Id4 DNA-binding protein inhibitor ID-4, Mus musculus [P41139]

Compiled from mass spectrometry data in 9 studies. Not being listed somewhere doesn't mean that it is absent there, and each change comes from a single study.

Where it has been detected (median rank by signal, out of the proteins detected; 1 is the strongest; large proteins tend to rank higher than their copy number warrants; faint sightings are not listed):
  neocortex | #3200 of 5100 (1 study)
  embryo head | #4700 of 7400 (1 study)

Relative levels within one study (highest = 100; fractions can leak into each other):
  fractions of neural stem cells: whole 100, cytosol 53, nucleus 44

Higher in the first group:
  round spermatids vs late diplotene spermatocytes, in sorted male germ cells from mouse testis: 1.5× (n=3)
  early pachytene vs zygotene spermatocytes, in sorted male germ cells from mouse testis: quantified only in Early pachytene (n=3)

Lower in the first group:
  200 nM halofuginone (5 h) vs untreated, in eIF2α S/S cells, in mouse embryonic fibroblasts with wild-type eIF2α (S/S): 1.6× (n=2)
  72 h of epiblast-like cell induction vs untreated, in mouse embryonic stem cells (E14TG2a) differentiated towards epiblast-like cells: quantified only in 0 min (n=4)
  early diplotene vs late pachytene spermatocytes, in sorted male germ cells from mouse testis: 2× (n=3)

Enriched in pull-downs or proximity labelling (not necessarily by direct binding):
  ID4 pull-down vs IgG control, in anti-ID4 pull-downs from mouse Comma-Dβ mammary epithelial cells vs anti-IgG pull-downs from mouse Comma-Dβ mammary epithelial cells: 38× (n=6)

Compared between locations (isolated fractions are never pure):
  nucleus vs whole cell input, in mouse neural stem cells: 2.1× lower (n=4)

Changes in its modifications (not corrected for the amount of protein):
  S5 phosphorylation (P41139): HBSS starvation (1 h) vs fed DMEM, in ULK1-re-expressing cells, in ULK1/ULK2 double knockout mouse embryonic fibroblasts: 2.6× lower (n=5)
  S5 phosphorylation (P41139): 450 mOsm/l medium vs 350 mOsm/l control, both at 37 °C, in quiescent primary lung fibroblasts from mice, grown to confluence in culture: 2.1× higher (n=2)